MSMEG_5639 (Enoyl-CoA hydratase), Mycolicibacterium smegmatis

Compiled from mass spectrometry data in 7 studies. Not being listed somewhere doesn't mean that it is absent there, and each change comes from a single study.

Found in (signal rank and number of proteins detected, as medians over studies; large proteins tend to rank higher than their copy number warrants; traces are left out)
cultured cells — no. 310 of 3100 (6 studies, 72 to 970)

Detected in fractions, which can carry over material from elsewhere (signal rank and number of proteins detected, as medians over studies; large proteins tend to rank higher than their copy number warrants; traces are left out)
cultured cells, soluble fraction — no. 170 of 1600 (1 study)
cultured cells, ribosomes — no. 900 of 3100 (1 study)

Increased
altRP complement vs ΔaltRP mutant, both zinc-limited [Mycolicibacterium smegmatis mc2155 altRP deletion mutant complemented with altRP in trans cultures vs Mycolicibacterium smegmatis mc2155 altRP operon deletion mutant cultures]: 3.3× (n=3)